Kinase (ITPKC), Gallus gallus

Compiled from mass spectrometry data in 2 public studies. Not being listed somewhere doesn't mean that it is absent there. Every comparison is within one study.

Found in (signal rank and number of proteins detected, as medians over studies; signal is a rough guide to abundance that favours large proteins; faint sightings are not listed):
• bursa of Fabricius (Gallus gallus with Reticuloendotheliosis virus)  #3600 of 5600 (1 study)

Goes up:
• day 15 vs day 1 of chondrogenic culture, in chondrogenic micromass cultures from chicken embryonic limb bud chondroprogenitor cells: 3.4-fold (n=3)
• day 6 vs day 1 of chondrogenic culture, in chondrogenic micromass cultures from chicken embryonic limb bud chondroprogenitor cells: 2.5-fold (n=3)